**ARHGEF26 Rho guanine nucleotide exchange factor 26 in Homo sapiens**

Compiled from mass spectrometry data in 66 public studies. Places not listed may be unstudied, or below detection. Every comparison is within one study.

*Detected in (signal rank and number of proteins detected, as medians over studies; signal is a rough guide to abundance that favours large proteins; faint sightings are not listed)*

T-REx-293 cells — #3300 of 8900 (1 study)
JJN-3 cells — #3400 of 8400 (1 study)
HaCaT cells — #3300 of 6600 (1 study)
HaCaT cells (Homo sapiens with Human alphaherpesvirus 1) — #3400 of 6600 (1 study)
Flp-In T-REx 293 cells — #3900 of 8300 (1 study)
HEK293 Flp-In cells — #4000 of 8400 (1 study)
medulloblastoma — #3900 of 7200 (1 study)
MIA PaCa-2 cells — #3800 of 7000 (1 study)
VCaP cells — #4000 of 7100 (1 study)
KBM-7 cells — #4400 of 7500 (1 study)
HAP1 cells — #4800 of 7900 (2 studies, 4600 to 5100)
LM2 cells — #4800 of 7400 (1 study)
HEK293T cells — #5000 of 7800 (5 studies, 3700 to 6300)
KYSE-270 cells — #5200 of 8300 (1 study)
prostate cancer cells — #5600 of 9600 (1 study)
HCT116 cells — #6000 of 11000 (1 study)
Huh7 cells — #6200 of 11000 (1 study)
MCF7 cells — #5500 of 8100 (2 studies, 5200 to 5800)
MDA-MB-231 cells — #5900 of 8600 (2 studies, 5300 to 6500)
D283 Med cells — #6300 of 9600 (1 study)
HEK293 cells — #6500 of 9800 (2 studies, 5900 to 7000)
SK-MEL-28 cells — #7100 of 11000 (1 study)
Merkel cell carcinoma xenograft tumor (Homo sapiens with Mus musculus) — #7300 of 11000 (1 study)

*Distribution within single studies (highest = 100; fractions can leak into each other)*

HCC1569 cells 100, SK-BR-3 cells 75, LCC2 cells 56, MCF7 cells 49, down to HCC1937 cells 31
MDA-MB-453 cells 100, HCC2157 cells 80, MDA-MB-231 cells 78, HCC1599 cells 68, down to HCC1937 cells 49
RPMI-8402 cells 100, HPB-ALL cells 79, Jurkat cells 75, A3 cells 73, down to NALM-6 cells 5

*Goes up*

human HT-1080 cells; NCGC-6782 (1 µM, 24 h) vs DMSO: 6x (n=4)
human iPSC-derived cells carrying doxycycline-inducible NGN2, cultured feeder-free; day 7 of neuronal induction vs undifferentiated iPSCs: 1.5x (n=3)
human Ff-I01 iPSCs differentiated into hepatocyte-like cells in 2D culture; day 17 of differentiation vs day 0 iPSCs: 7.5x (n=2)
human Ff-I01 iPSCs differentiated into hepatocyte-like cells in 2D culture; day 21 of differentiation vs day 0 iPSCs: 5.7x (n=3)
human ReNcell neural stem cells differentiated into neurons; day 3 vs day 0 of neuronal induction, 2D culture: 1.4x (n=2)
human ReNcell neural stem cells differentiated into neurons; day 8 vs day 0 of neuronal induction, 2D culture: 1.6x (n=2)
human ReNcell neural stem cells differentiated into neurons; day 18 vs day 0 of neuronal induction, 2D culture: 2x (n=2)
human ReNcell neural stem cells differentiated into neurons; day 3 vs day 0 of neuronal induction, 3D culture: 1.6x (n=2); this study has 2 more such comparisons

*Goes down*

cultured human cells (FamC set); Torin vs DMSO: 1.3x (n=4)
cultured human cells; FBL knockdown vs scrambled control, 96 h: 1.7x (n=3)
human DU145 prostate cancer cells; GC7 vs untreated: 1.6x (n=3)
human HCC827 lung adenocarcinoma cells; gefitinib-resistant HCC827/GR vs parental HCC827: quantified only in HCC827 parental (n=3)
human HCT116 cells with auxin-inducible degron-tagged UPF1; auxin-induced UPF1 depletion (12 h) vs DMSO: 1.6x (n=3)
human HCT116 cells with auxin-inducible degron-tagged UPF1; auxin-induced UPF1 depletion (18 h) vs DMSO: 1.7x (n=5)
left ventricular heart tissue of humans; Barth syndrome vs non-failing donors: 2.1x (n=13)
human HEK cells with inducible His-tagged SPG7; doxycycline-induced SPG7 E409Q vs uninduced (DMSO): 1.6x (n=5)
human HT-1080 fibrosarcoma cells; RSL3 vs vehicle (DMSO): 1.3x (n=3)
proliferative early-passage human IMR90 lung fibroblasts; serum starvation (0.01% FBS, 1 day) vs complete medium: quantified only in untreated (n=3)
human hiPSC-derived Ngn2-induced neurons vs human hiPSCs; Ngn2-induced neurons (18 days) vs hiPSCs: 3.9x (n=2)
human KOLF2.1J iPSCs differentiated into neurons in culture; day 7 of neuronal differentiation vs undifferentiated iPSCs: 2.2x (n=5)
human Ff-I01 iPSCs differentiated into hepatocyte-like cells in 2D culture; day 4 of differentiation vs day 0 iPSCs: 2.6x (n=2)
human Ff-I01 iPSCs differentiated into hepatocyte-like cells in 2D culture; day 7 of differentiation vs day 0 iPSCs: 1.6x (n=3)
human Ff-I01 iPSCs differentiated into hepatocyte-like cells in 2D culture; day 9 of differentiation vs day 0 iPSCs: 1.8x (n=3)
human LNCaP cells grown in charcoal-stripped serum medium; 10 nM R1881 vs ethanol vehicle: 1.7x (n=3)
human MCF7 breast cancer cells; STARD7 shRNA knockdown vs control shRNA: 1.9x (n=3)
human MDA-MB-231 breast cancer cells; palbociclib (7 days) vs DMSO, in serum-containing medium: 1.4x (n=2)
human NCI-H1944 lung adenocarcinoma cells; IFN-γ (48 h) vs no IFN-γ, both with negative control siRNA: 1.5x (n=3)
human NCI-H1944 lung adenocarcinoma cells; IFN-γ (48 h) vs no IFN-γ, both with PTP4A1 siRNA: 1.6x (n=3)
human SKBR3 cells; 10-fold excess cysteine vs complete medium (24 h): 1.7x (n=3)
human SW1222 colorectal cancer cells; hypoxia vs normoxia, both at pH 6.4: 3.9x (n=3)
human SW1222 colorectal cancer cells; acidic pH 6.4 vs pH 7.4, both in hypoxia: 2.9x (n=3)

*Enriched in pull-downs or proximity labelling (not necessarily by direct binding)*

streptavidin pull-downs of miniTurbo proximity labelling in human Flp-In T-REx 293 cells; LYN-miniTurbo pull-down vs GFP-miniTurbo, both DMSO: 3.2x (n=3)
anti-FLAG pull-downs from human HEK293T cells; FLAG-SCRIB pull-down vs control pull-down: quantified only in SCRIB bait (n=9)
streptavidin pull-downs from human HEK293T cells; miniTurbo-CSNK1G1 (30 min biotin) vs miniTurbo-V5 alone (60 min biotin): quantified only in CK1γ1 bait (n=3)

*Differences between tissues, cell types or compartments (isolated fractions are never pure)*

Homo sapiens A549 cells; late vs early endosomes, infected without amphotericin B: 2.3x lower (n=3)
human neural stem cells; nucleus vs cytosol: 1.9x higher (n=4)

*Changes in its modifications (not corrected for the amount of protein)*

S124 phosphorylation (Q96DR7): human NCI-H358 lung cancer cells; MRTX1257 (24 h) vs DMSO: 1.3x lower (n=4)
S124 phosphorylation (Q96DR7): human PANC-1 pancreatic carcinoma cells; vvDD-IL2 vaccinia virus infection vs mock: 1.4x lower (n=4)
S124 phosphorylation (Q96DR7): human pancreatic ductal adenocarcinoma cells; copanlisib plus subasumstat (24 h) vs vehicle control (24 h): 1.6x lower (n=3)
S124 phosphorylation (Q96DR7): human RPE-1 retinal pigment epithelial cells; DYRK1A(WT)-SFB overexpression vs parental: 1.8x lower (n=4)
S124 phosphorylation (Q96DR7): human RPE-1 retinal pigment epithelial cells; kinase-dead DYRK1A(K188R)-SFB vs wild-type DYRK1A-SFB overexpression: 1.7x higher (n=4)
S124 phosphorylation (Q96DR7): human pluripotent stem cells differentiating into cerebral organoids; 4 days vs 0 min of differentiation: 1.5x lower (n=4)
S124 phosphorylation (Q96DR7): human pluripotent stem cells differentiating into cerebral organoids; 8 days vs 0 min of differentiation: 1.5x lower (n=4)
S127 phosphorylation (Q96DR7): human BL-2 Burkitt lymphoma cells; 30 min anti-IgM stimulation vs unstimulated, both with DMSO solvent: 1.6x higher (n=2)
S222 phosphorylation (Q96DR7): human NCI-H358 lung cancer cells; MRTX1257 (24 h) vs DMSO: 1.4x lower (n=4)
S222 phosphorylation (Q96DR7): human ML-1 cells; 10% serum (10 min) vs untreated: 1.5x higher (n=4)
S222 phosphorylation (Q96DR7): human OVCAR5 ovarian cancer cells; cisplatin for 24 h vs untreated, V5-CT45 cells: 2.3x lower (n=4)
S329 phosphorylation (Q96DR7): human BT-474 cells; 10% serum (10 min) vs untreated: 19x lower (n=4)
S332 phosphorylation (Q96DR7): human OVCAR5 ovarian cancer cells; cisplatin for 24 h vs untreated, V5-CT45 cells: 3.1x lower (n=4)
S333 phosphorylation (Q96DR7): human ML-1 cells; 10% serum (10 min) vs untreated: 1.9x higher (n=4)
S333 phosphorylation (Q96DR7): human PANC-1 pancreatic carcinoma cells; vvDD-IL2 vaccinia virus infection vs mock: 1.5x lower (n=4)
S333 phosphorylation (Q96DR7): human RPE-1 retinal pigment epithelial cells; kinase-dead DYRK1A(K188R)-SFB vs wild-type DYRK1A-SFB overexpression: 1.3x higher (n=4)
S340 phosphorylation (Q96DR7): human BL-2 Burkitt lymphoma cells; 30 min anti-IgM stimulation vs unstimulated, both with DMSO solvent: 2.5x higher (n=2)
S340 phosphorylation (Q96DR7): human ML-1 cells; 10% serum (10 min) vs untreated: 2.4x higher (n=4)
S392 phosphorylation (Q96DR7): human ACHN kidney cancer cells with RICTOR shRNA vs human ACHN kidney cancer cells with scrambled shRNA; RICTOR shRNA vs scrambled shRNA, both after ionizing irradiation: 2.7x higher (n=4)
S392 phosphorylation (Q96DR7): human OVCAR5 ovarian cancer cells; cisplatin for 24 h vs untreated, V5-CT45 cells: 1.7x lower (n=4)
S392 phosphorylation (Q96DR7): human pancreatic ductal adenocarcinoma cells; copanlisib plus subasumstat (24 h) vs vehicle control (24 h): 1.6x lower (n=3)
S392 phosphorylation (Q96DR7): human retinal pigment epithelial cells; USP7 inhibitor (2 h) vs untreated: 1.4x lower (n=3)
S392 phosphorylation (Q96DR7): human retinal pigment epithelial cells; USP7 inhibitor (4 h) vs untreated: 1.4x lower (n=2)
S392 phosphorylation (Q96DR7): human retinal pigment epithelial cells; okadaic acid vs untreated: 1.7x lower (n=3)
S392 phosphorylation (Q96DR7): human pluripotent stem cells differentiating into cerebral organoids; 4 days vs 0 min of differentiation: 1.3x lower (n=4)
S392 phosphorylation (Q96DR7): human pluripotent stem cells differentiating into cerebral organoids; 8 days vs 0 min of differentiation: 1.4x lower (n=4)
S419 phosphorylation (Q96DR7): human DLD-1 cells; 10% serum (10 min) vs untreated: 7.6x higher (n=4)
S419 phosphorylation (Q96DR7): human ML-1 cells; 10% serum (10 min) vs untreated: 24x higher (n=4)
S422 phosphorylation (Q96DR7): human BT-474 cells; 10% serum (10 min) vs untreated: 2.1x lower (n=4)
S422 phosphorylation (Q96DR7): human DLD-1 cells; 10% serum (10 min) vs untreated: 1.7x higher (n=4)
S422 phosphorylation (Q96DR7): human HaCaT cells; 10% serum (10 min) vs untreated: 3.1x higher (n=4)
S725 phosphorylation (Q96DR7): human OVCAR5 ovarian cancer cells; cisplatin for 24 h vs untreated, V5-CT45 cells: 2.6x lower (n=4)
S80 phosphorylation (Q96DR7): human 5637 bladder cancer cells; hypoxia and glucose deprivation vs normoxia and glucose-replete: 3.4x lower (n=3)
S80 phosphorylation (Q96DR7): human cardiac myocytes (HCM) in culture; 10% serum (10 min) vs untreated: 4.9x lower (n=4)
S80 phosphorylation (Q96DR7): human HaCaT cells; 10% serum (10 min) vs untreated: 3.2x lower (n=4)
S80 phosphorylation (Q96DR7): human HCT116 cells; Salmonella infection (30 min) vs uninfected: 2.2x lower (n=3)
S80 phosphorylation (Q96DR7): human RPE1 epithelial cells; DYRK1B-SFB overexpression (doxycycline, 36 h) vs DYRK1B control line: 1.3x higher (n=2)
S80 phosphorylation (Q96DR7): human pluripotent stem cells differentiating into cerebral organoids; 4 days vs 0 min of differentiation: 1.3x lower (n=4)
T370 phosphorylation (Q96DR7): human BT-474 cells; 10% serum (10 min) vs untreated: 2.1x lower (n=4)
T370 phosphorylation (Q96DR7): human DLD-1 cells; 10% serum (10 min) vs untreated: 2.3x lower (n=4)
T370 phosphorylation (Q96DR7): human MIA PaCa-2 cells; 10% serum (10 min) vs untreated: 4.2x lower (n=4)
T370 phosphorylation (Q96DR7): human ML-1 cells; 10% serum (10 min) vs untreated: 4.7x lower (n=4)